== Bos taurus RALB (small monomeric GTPase) [A5D977] ==

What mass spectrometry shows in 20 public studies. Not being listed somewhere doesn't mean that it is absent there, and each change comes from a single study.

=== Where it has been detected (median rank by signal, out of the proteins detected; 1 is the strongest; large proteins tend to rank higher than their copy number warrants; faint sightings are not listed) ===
- 4-6 cell embryo  #250 of 1600 (1 study)
- 8-12 cell embryo  #250 of 1600 (1 study)
- embryo  #270 of 1700 (1 study)
- blastocyst  #410 of 2200 (2 studies, 360 to 450)
- submandibular gland  #530 of 3100 (1 study)
- milk somatic cells  #400 of 1500 (1 study)
- oocytes  #320 of 700 (2 studies, 250 to 380)
- kidney  #880 of 5200 (1 study)
- granulosa cells  #1100 of 4100 (1 study)
- sperm  #740 of 1600 (2 studies, 720 to 760)
- myoblasts  #1300 of 4800 (1 study)
- corpus luteum  #1000 of 1700 (1 study)
- rumen epithelium  #1500 of 3000 (1 study)
- testis  #2200 of 4400 (1 study)
- anterior pituitary  #2600 of 3800 (1 study)

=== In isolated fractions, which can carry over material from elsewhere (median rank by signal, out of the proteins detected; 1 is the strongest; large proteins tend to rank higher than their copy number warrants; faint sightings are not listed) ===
- seminal plasma, extracellular vesicles  #130 of 1800 (1 study)
- heart, mitochondria  #360 of 3500 (1 study)
- BL20 cells, extracellular vesicles (Bos taurus with Theileria annulata)  #180 of 810 (1 study)
- uterine fluid, extracellular vesicles  #400 of 2100 (1 study)
- rod outer segments, membranes  #630 of 2900 (1 study)

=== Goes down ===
- corpus luteum of German Fleckvieh dairy cows; estrous cycle day 8-12 vs day 5-7: 1.8-fold (n=8)